**Xenopus tropicalis shmt2 Serine hydroxymethyltransferase [A0A6I8R791]**

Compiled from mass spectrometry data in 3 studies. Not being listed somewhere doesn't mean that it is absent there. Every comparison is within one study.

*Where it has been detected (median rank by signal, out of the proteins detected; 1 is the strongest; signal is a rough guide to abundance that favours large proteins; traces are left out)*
* embryo [#76 of 1900 (1 study)]
* toe tip [#280 of 2300 (1 study)]
* back skin [#270 of 2100 (1 study)]
* toe tip with claw [#300 of 2100 (1 study)]

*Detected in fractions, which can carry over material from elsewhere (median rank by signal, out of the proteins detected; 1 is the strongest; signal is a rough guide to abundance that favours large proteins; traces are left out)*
* skin, stratum corneum [#220 of 1200 (1 study)]